# PLEOSDRAFT_61715, 2-methylcitrate dehydratase in Pleurotus ostreatus

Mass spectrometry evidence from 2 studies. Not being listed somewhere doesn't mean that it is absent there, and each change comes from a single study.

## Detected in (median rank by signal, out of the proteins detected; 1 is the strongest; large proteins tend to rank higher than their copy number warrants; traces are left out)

- cultured cells | rank 180 of 3500 (2 studies, 160 to 190)

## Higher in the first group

- Pleurotus ostreatus mycelium grown in submerged culture | xylose only vs glucose only as carbon source | 2× (n=2)
- Pleurotus ostreatus mycelium grown in submerged culture | 30% glucose/70% xylose vs glucose only as carbon source | 1.5× (n=2)